Toxoplasma gondii TGGT1_289620 (cathepsin CPC1)

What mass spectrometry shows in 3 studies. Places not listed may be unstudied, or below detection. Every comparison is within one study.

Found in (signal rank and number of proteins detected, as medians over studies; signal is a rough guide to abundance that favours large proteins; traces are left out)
• tachyzoites; no. 1700 of 4800 (2 studies, 1400 to 1900)
• cultured cells; no. 1300 of 2600 (1 study)

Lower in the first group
• iron depletion (deferoxamine) vs control — Toxoplasma gondii GT1 tachyzoites purified from infected human foreskin fibroblast cultures — 2-fold (n=3)